# XP_015155790.1 (myosin light polypeptide 6 isoform X1) in Gallus gallus

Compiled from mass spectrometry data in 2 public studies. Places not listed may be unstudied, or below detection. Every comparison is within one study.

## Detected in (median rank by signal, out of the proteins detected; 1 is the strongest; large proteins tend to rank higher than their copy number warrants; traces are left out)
* DF-1 cells (Gallus gallus with Infectious bursal disease virus)	no. 200 of 2900 (1 study)
* DF-1 cells	no. 290 of 2800 (1 study)
* upper beak epithelium	no. 620 of 1500 (1 study)
* egg tooth	no. 760 of 1400 (1 study)